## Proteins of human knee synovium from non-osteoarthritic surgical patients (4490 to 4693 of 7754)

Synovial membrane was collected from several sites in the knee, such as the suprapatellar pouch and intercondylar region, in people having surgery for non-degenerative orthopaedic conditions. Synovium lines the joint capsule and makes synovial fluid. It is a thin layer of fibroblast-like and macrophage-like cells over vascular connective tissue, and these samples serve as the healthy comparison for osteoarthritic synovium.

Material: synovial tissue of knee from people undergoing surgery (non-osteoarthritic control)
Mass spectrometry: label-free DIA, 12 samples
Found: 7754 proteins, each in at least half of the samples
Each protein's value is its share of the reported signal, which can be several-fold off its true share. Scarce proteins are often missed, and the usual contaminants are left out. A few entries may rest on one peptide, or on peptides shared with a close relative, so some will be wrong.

4490. POLI (DNA polymerase iota) [Q9UNA4] — 13 ppm
4491. CNTNAP1 (Contactin-associated protein 1) [P78357] — 13 ppm
4492. DHX36 (ATP-dependent DNA/RNA helicase DHX36) [Q9H2U1] — 13 ppm
4493. GGA2 (ADP-ribosylation factor-binding protein GGA2) [Q9UJY4] — 13 ppm
4494. BCS1L (Mitochondrial chaperone BCS1) [Q9Y276] — 13 ppm
4495. MRPL37 (Large ribosomal subunit protein mL37) [Q9BZE1] — 13 ppm
4496. POLR1F (DNA-directed RNA polymerase I subunit RPA43) [Q3B726] — 13 ppm
4497. BRCC3 (Lys-63-specific deubiquitinase BRCC36) [P46736] — 13 ppm
4498. CPNE8 (Copine-8) [Q86YQ8] — 13 ppm
4499. COQ6 (Ubiquinone biosynthesis monooxygenase COQ6, mitochondrial) [Q9Y2Z9] — 13 ppm
4500. NOL8 (Nucleolar protein 8) [Q76FK4] — 13 ppm
4501. CLIP2 (CAP-Gly domain-containing linker protein 2) [Q9UDT6] — 13 ppm
4502. ECSIT (Evolutionarily conserved signaling intermediate in Toll pathway, mitochondrial) [Q9BQ95] — 13 ppm
4503. ANGPTL1 (Angiopoietin-related protein 1) [O95841] — 13 ppm
4504. NPEPL1 (Probable aminopeptidase NPEPL1) [Q8NDH3] — 13 ppm
4505. TTC21A (Tetratricopeptide repeat protein 21A) [Q8NDW8] — 13 ppm
4506. FOXK2 (Forkhead box protein K2) [Q01167] — 13 ppm
4507. MAPKAPK2 (MAP kinase-activated protein kinase 2) [P49137] — 13 ppm
4508. NCDN (Neurochondrin) [Q9UBB6] — 13 ppm
4509. PFDN5 (Prefoldin subunit 5) [Q99471] — 13 ppm
4510. MRPL38 (Large ribosomal subunit protein mL38) [Q96DV4] — 13 ppm
4511. PUS1 (Pseudouridylate synthase 1 homolog) [Q9Y606] — 13 ppm
4512. SEC24A (Protein transport protein Sec24A) [O95486] — 13 ppm
4513. TAPT1 (Transmembrane anterior posterior transformation protein 1 homolog) [Q6NXT6] — 13 ppm
4514. SLAIN2 (SLAIN motif-containing protein 2) [Q9P270] — 13 ppm
4515. SIL1 (Nucleotide exchange factor SIL1) [Q9H173] — 13 ppm
4516. RNF25 (E3 ubiquitin-protein ligase RNF25) [Q96BH1] — 13 ppm
4517. PLCG2 (1-phosphatidylinositol 4,5-bisphosphate phosphodiesterase gamma-2) [P16885] — 13 ppm
4518. IDNK (Probable gluconokinase) [Q5T6J7] — 13 ppm
4519. SLC8B1 (Mitochondrial sodium/calcium exchanger protein) [Q6J4K2] — 13 ppm
4520. STK39 (STE20/SPS1-related proline-alanine-rich protein kinase) [Q9UEW8] — 13 ppm
4521. NTRK2 (BDNF/NT-3 growth factors receptor) [Q16620] — 13 ppm
4522. LRCH1 (Leucine-rich repeat and calponin homology domain-containing protein 1) [Q9Y2L9] — 13 ppm
4523. ACSF3 (Malonate--CoA ligase ACSF3, mitochondrial) [Q4G176] — 13 ppm
4524. CDC16 (Cell division cycle protein 16 homolog) [Q13042] — 13 ppm
4525. TRARG1 (Trafficking regulator of GLUT4 1) [Q8IXB3] — 13 ppm
4526. B4GALT4 (Beta-1,4-galactosyltransferase 4) [O60513] — 13 ppm
4527. DEPTOR (DEP domain-containing mTOR-interacting protein) [Q8TB45] — 13 ppm
4528. SUMF1 (Formylglycine-generating enzyme) [Q8NBK3] — 13 ppm
4529. PLD2 (Phospholipase D2) [O14939] — 13 ppm
4530. INPP4B (Inositol polyphosphate 4-phosphatase type II) [O15327] — 13 ppm
4531. LILRB4 (Leukocyte immunoglobulin-like receptor subfamily B member 4) [Q8NHJ6] — 13 ppm
4532. WDR44 (WD repeat-containing protein 44) [Q5JSH3] — 13 ppm
4533. MACROD2 (ADP-ribose glycohydrolase MACROD2) [A1Z1Q3] — 13 ppm
4534. RHOT2 (Mitochondrial Rho GTPase 2) [Q8IXI1] — 13 ppm
4535. GALK2 (N-acetylgalactosamine kinase) [Q01415] — 13 ppm
4536. MACROD1 (ADP-ribose glycohydrolase MACROD1) [Q9BQ69] — 13 ppm
4537. MRPL45 (Large ribosomal subunit protein mL45) [Q9BRJ2] — 13 ppm
4538. LPIN3 (Phosphatidate phosphatase LPIN3) [Q9BQK8] — 13 ppm
4539. MSMO1 (Methylsterol monooxygenase 1) [Q15800] — 13 ppm
4540. NDUFAF2 (NADH dehydrogenase [ubiquinone] 1 alpha subcomplex assembly factor 2) [Q8N183] — 13 ppm
4541. SLC41A3 (Solute carrier family 41 member 3) [Q96GZ6] — 13 ppm
4542. B3GALT6 (Beta-1,3-galactosyltransferase 6) [Q96L58] — 13 ppm
4543. PES1 (Pescadillo homolog) [O00541] — 13 ppm
4544. TNMD (Tenomodulin) [Q9H2S6] — 13 ppm
4545. TRIM24 (Transcription intermediary factor 1-alpha) [O15164] — 13 ppm
4546. TMEM70 (Transmembrane protein 70, mitochondrial) [Q9BUB7] — 13 ppm
4547. WDR11 (WD repeat-containing protein 11) [Q9BZH6] — 13 ppm
4548. DNM3 (Dynamin-3) [Q9UQ16] — 13 ppm
4549. CYP27A1 (Sterol 26-hydroxylase, mitochondrial) [Q02318] — 13 ppm
4550. GAK (Cyclin-G-associated kinase) [O14976] — 13 ppm
4551. STAT5B (Signal transducer and activator of transcription 5B) [P51692] — 13 ppm
4552. SPECC1 (Cytospin-B) [Q5M775] — 13 ppm
4553. ITPR1 (Inositol 1,4,5-trisphosphate-gated calcium channel ITPR1) [Q14643] — 13 ppm
4554. AS3MT (Arsenite methyltransferase) [Q9HBK9] — 13 ppm
4555. DENND4C (DENN domain-containing protein 4C) [Q5VZ89] — 13 ppm
4556. SNX21 (Sorting nexin-21) [Q969T3] — 13 ppm
4557. SFXN2 (Sideroflexin-2) [Q96NB2] — 13 ppm
4558. ASCC1 (Activating signal cointegrator 1 complex subunit 1) [Q8N9N2] — 13 ppm
4559. MASP1 (Mannan-binding lectin serine protease 1) [P48740] — 13 ppm
4560. KCTD5 (BTB/POZ domain-containing protein KCTD5) [Q9NXV2] — 13 ppm
4561. FAM98C (Protein FAM98C) [Q17RN3] — 13 ppm
4562. RMND5A (E3 ubiquitin-protein transferase RMND5A) [Q9H871] — 13 ppm
4563. ATM (Serine-protein kinase ATM) [Q13315] — 13 ppm
4564. TRAPPC12 (Trafficking protein particle complex subunit 12) [Q8WVT3] — 13 ppm
4565. GSDMD (Gasdermin-D) [P57764] — 13 ppm
4566. DIP2C (Disco-interacting protein 2 homolog C) [Q9Y2E4] — 13 ppm
4567. PIGS (GPI-anchor transamidase component PIGS) [Q96S52] — 13 ppm
4568. ANGPTL5 (Angiopoietin-related protein 5) [Q86XS5] — 13 ppm
4569. MEF2D (Myocyte-specific enhancer factor 2D) [Q14814] — 13 ppm
4570. BIRC2 (Baculoviral IAP repeat-containing protein 2) [Q13490] — 13 ppm
4571. WDR35 (WD repeat-containing protein 35) [Q9P2L0] — 13 ppm
4572. APLP2 (Amyloid beta precursor like protein 2) [Q06481] — 13 ppm
4573. ASPA (Aspartoacylase) [P45381] — 13 ppm
4574. G0S2 (G0/G1 switch protein 2) [P27469] — 13 ppm
4575. MEMO1 (Protein MEMO1) [Q9Y316] — 13 ppm
4576. ABCD1 (ATP-binding cassette sub-family D member 1) [P33897] — 13 ppm
4577. INTS11 (Integrator complex subunit 11) [Q5TA45] — 13 ppm
4578. INPP5A (Inositol polyphosphate-5-phosphatase A) [Q14642] — 13 ppm
4579. MLST8 (Target of rapamycin complex subunit LST8) [Q9BVC4] — 13 ppm
4580. CHERP (Calcium homeostasis endoplasmic reticulum protein) [Q8IWX8] — 13 ppm
4581. TLR3 (Toll-like receptor 3) [O15455] — 12 ppm
4582. CNOT9 (CCR4-NOT transcription complex subunit 9) [Q92600] — 12 ppm
4583. HEXIM1 (Protein HEXIM1) [O94992] — 12 ppm
4584. KIN (DNA/RNA-binding protein KIN17) [O60870] — 12 ppm
4585. SCFD2 (Sec1 family domain-containing protein 2) [Q8WU76] — 12 ppm
4586. RAPH1 (Ras-associated and pleckstrin homology domains-containing protein 1) [Q70E73] — 12 ppm
4587. QKI (KH domain-containing RNA-binding protein QKI) [Q96PU8] — 12 ppm
4588. TCOF1 (Treacle protein) [Q13428] — 12 ppm
4589. WDR24 (GATOR2 complex protein WDR24) [Q96S15] — 12 ppm
4590. RBM28 (RNA-binding protein 28) [Q9NW13] — 12 ppm
4591. LHFPL2 (LHFPL tetraspan subfamily member 2 protein) [Q6ZUX7] — 12 ppm
4592. ACIN1 (Apoptotic chromatin condensation inducer in the nucleus) [Q9UKV3] — 12 ppm
4593. PLCB3 (1-phosphatidylinositol 4,5-bisphosphate phosphodiesterase beta-3) [Q01970] — 12 ppm
4594. ABRAXAS2 (BRISC complex subunit Abraxas 2) [Q15018] — 12 ppm
4595. UBE2O ((E3-independent) E2 ubiquitin-conjugating enzyme) [Q9C0C9] — 12 ppm
4596. LTBP1 (Latent-transforming growth factor beta-binding protein 1) [Q14766] — 12 ppm
4597. KIF13B (Kinesin-like protein KIF13B) [Q9NQT8] — 12 ppm
4598. PPP1R8 (Nuclear inhibitor of protein phosphatase 1) [Q12972] — 12 ppm
4599. CNTFR (Ciliary neurotrophic factor receptor subunit alpha) [P26992] — 12 ppm
4600. RAB11FIP5 (Rab11 family-interacting protein 5) [Q9BXF6] — 12 ppm
4601. EEF2K (Eukaryotic elongation factor 2 kinase) [O00418] — 12 ppm
4602. TRIM26 (Tripartite motif-containing protein 26) [Q12899] — 12 ppm
4603. ODR4 (Protein odr-4 homolog) [Q5SWX8] — 12 ppm
4604. NME7 (Nucleoside diphosphate kinase homolog 7) [Q9Y5B8] — 12 ppm
4605. CDK6 (Cyclin-dependent kinase 6) [Q00534] — 12 ppm
4606. TDRD7 (Tudor domain-containing protein 7) [Q8NHU6] — 12 ppm
4607. ARHGAP24 (Rho GTPase-activating protein 24) [Q8N264] — 12 ppm
4608. GPRC5A (Retinoic acid-induced protein 3) [Q8NFJ5] — 12 ppm
4609. CSTF2T (Cleavage stimulation factor subunit 2 tau variant) [Q9H0L4] — 12 ppm
4610. MAK16 (Protein MAK16 homolog) [Q9BXY0] — 12 ppm
4611. FBXO2 (F-box only protein 2) [Q9UK22] — 12 ppm
4612. IL1RAP (Interleukin-1 receptor accessory protein) [Q9NPH3] — 12 ppm
4613. ALDH3B1 (Aldehyde dehydrogenase family 3 member B1) [P43353] — 12 ppm
4614. TRIM5 (Tripartite motif-containing protein 5) [Q9C035] — 12 ppm
4615. MRPS30 (Large ribosomal subunit protein mL65) [Q9NP92] — 12 ppm
4616. BTK (Tyrosine-protein kinase BTK) [Q06187] — 12 ppm
4617. NUP160 (Nuclear pore complex protein Nup160) [Q12769] — 12 ppm
4618. WRNIP1 (ATPase WRNIP1) [Q96S55] — 12 ppm
4619. CPE (Carboxypeptidase E) [P16870] — 12 ppm
4620. MYBBP1A (Myb-binding protein 1A) [Q9BQG0] — 12 ppm
4621. PLXNA4 (Plexin-A4) [Q9HCM2] — 12 ppm
4622. NRDC (Nardilysin) [O43847] — 12 ppm
4623. TOM1L2 (TOM1-like protein 2) [Q6ZVM7] — 12 ppm
4624. GRIPAP1 (GRIP1-associated protein 1) [Q4V328] — 12 ppm
4625. KBTBD11 (Kelch repeat and BTB domain-containing protein 11) [O94819] — 12 ppm
4626. PIGK (GPI-anchor transamidase) [Q92643] — 12 ppm
4627. EDC4 (Enhancer of mRNA-decapping protein 4) [Q6P2E9] — 12 ppm
4628. CROCC (Rootletin) [Q5TZA2] — 12 ppm
4629. COPG2 (Coatomer subunit gamma-2) [Q9UBF2] — 12 ppm
4630. COG5 (Conserved oligomeric Golgi complex subunit 5) [Q9UP83] — 12 ppm
4631. APOO (MICOS complex subunit MIC26) [Q9BUR5] — 12 ppm
4632. YTHDC2 (3'-5' RNA helicase YTHDC2) [Q9H6S0] — 12 ppm
4633. NBAS (NBAS subunit of NRZ tethering complex) [A2RRP1] — 12 ppm
4634. MRPL14 (Large ribosomal subunit protein uL14m) [Q6P1L8] — 12 ppm
4635. MAEA (E3 ubiquitin-protein transferase MAEA) [Q7L5Y9] — 12 ppm
4636. HGSNAT (Heparan-alpha-glucosaminide N-acetyltransferase) [Q68CP4] — 12 ppm
4637. SF3A2 (Splicing factor 3A subunit 2) [Q15428] — 12 ppm
4638. DDR2 (Discoidin domain-containing receptor 2) [Q16832] — 12 ppm
4639. BORCS7 (BLOC-1-related complex subunit 7) [Q96B45] — 12 ppm
4640. FDFT1 (Squalene synthase) [P37268] — 12 ppm
4641. CDC42EP4 (Cdc42 effector protein 4) [Q9H3Q1] — 12 ppm
4642. DICER1 (Endoribonuclease Dicer) [Q9UPY3] — 12 ppm
4643. RFT1 (Man(5)GlcNAc(2)-PP-dolichol translocation protein RFT1) [Q96AA3] — 12 ppm
4644. NUP58 (Nucleoporin p58/p45) [Q9BVL2] — 12 ppm
4645. AARSD1 (Alanyl-tRNA editing protein Aarsd1) [Q9BTE6] — 12 ppm
4646. PELP1 (Proline-, glutamic acid- and leucine-rich protein 1) [Q8IZL8] — 12 ppm
4647. HSPA4L (Heat shock 70 kDa protein 4L) [O95757] — 12 ppm
4648. PKD2 (Polycystin-2) [Q13563] — 12 ppm
4649. ETFRF1 (Electron transfer flavoprotein regulatory factor 1) [Q6IPR1] — 12 ppm
4650. PRKD2 (Serine/threonine-protein kinase D2) [Q9BZL6] — 12 ppm
4651. LIMS2 (LIM and senescent cell antigen-like-containing domain protein 2) [Q7Z4I7] — 12 ppm
4652. COG7 (Conserved oligomeric Golgi complex subunit 7) [P83436] — 12 ppm
4653. PHLDA3 (Pleckstrin homology-like domain family A member 3) [Q9Y5J5] — 12 ppm
4654. CETP (Cholesteryl ester transfer protein) [P11597] — 12 ppm
4655. AP1G2 (AP-1 complex subunit gamma-like 2) [O75843] — 12 ppm
4656. SYNJ2BP (Synaptojanin-2-binding protein) [P57105] — 12 ppm
4657. DTNA (Dystrobrevin alpha) [Q9Y4J8] — 12 ppm
4658. CHMP4A (Charged multivesicular body protein 4a) [Q9BY43] — 12 ppm
4659. PNMA8B (Paraneoplastic antigen-like protein 8B) [Q9ULN7] — 12 ppm
4660. ASF1A (Histone chaperone ASF1A) [Q9Y294] — 12 ppm
4661. NISCH (Nischarin) [Q9Y2I1] — 12 ppm
4662. GOLGA4 (Golgin subfamily A member 4) [Q13439] — 12 ppm
4663. CDC42EP1 (Cdc42 effector protein 1) [Q00587] — 12 ppm
4664. DCAF6 (DDB1- and CUL4-associated factor 6) [Q58WW2] — 12 ppm
4665. APOL3 (Apolipoprotein L3) [O95236] — 12 ppm
4666. SCYL3 (Protein-associating with the carboxyl-terminal domain of ezrin) [Q8IZE3] — 12 ppm
4667. SURF6 (Surfeit locus protein 6) [O75683] — 12 ppm
4668. CDON (Cell adhesion molecule-related/down-regulated by oncogenes) [Q4KMG0] — 12 ppm
4669. SH2D1A (SH2 domain-containing protein 1A) [O60880] — 12 ppm
4670. LIMCH1 (LIM and calponin homology domains-containing protein 1) [Q9UPQ0] — 12 ppm
4671. LSM14B (Protein LSM14 homolog B) [Q9BX40] — 12 ppm
4672. RAB37 (Ras-related protein Rab-37) [Q96AX2] — 12 ppm
4673. SENP3 (Sentrin-specific protease 3) [Q9H4L4] — 12 ppm
4674. METTL26 (Methyltransferase-like 26) [Q96S19] — 12 ppm
4675. PCDHB16 (Protocadherin beta-16) [Q9NRJ7] — 12 ppm
4676. CYTH4 (Cytohesin-4) [Q9UIA0] — 12 ppm
4677. WASHC2A (WASH complex subunit 2A) [Q641Q2] — 12 ppm
4678. UBE3C (Ubiquitin-protein ligase E3C) [Q15386] — 12 ppm
4679. RILPL1 (RILP-like protein 1) [Q5EBL4] — 12 ppm
4680. EXOSC9 (Exosome complex component RRP45) [Q06265] — 12 ppm
4681. MGMT (Methylated-DNA--protein-cysteine methyltransferase) [P16455] — 12 ppm
4682. RAB20 (Ras-related protein Rab-20) [Q9NX57] — 12 ppm
4683. TMEM150C (Transmembrane protein 150C) [B9EJG8] — 12 ppm
4684. TIMM21 (Mitochondrial import inner membrane translocase subunit Tim21) [Q9BVV7] — 12 ppm
4685. U2SURP (U2 snRNP-associated SURP motif-containing protein) [O15042] — 12 ppm
4686. EIPR1 (EARP and GARP complex-interacting protein 1) [Q53HC9] — 12 ppm
4687. MRPS22 (Small ribosomal subunit protein mS22) [P82650] — 12 ppm
4688. ARMCX2 (Armadillo repeat-containing X-linked protein 2) [Q7L311] — 12 ppm
4689. MUL1 (Mitochondrial ubiquitin ligase activator of NFKB 1) [Q969V5] — 12 ppm
4690. NFU1 (NFU1 iron-sulfur cluster scaffold homolog, mitochondrial) [Q9UMS0] — 12 ppm
4691. BCL2 (Apoptosis regulator Bcl-2) [P10415] — 12 ppm
4692. UBXN7 (UBX domain-containing protein 7) [O94888] — 12 ppm
4693. MIPEP (Mitochondrial intermediate peptidase) [Q99797] — 12 ppm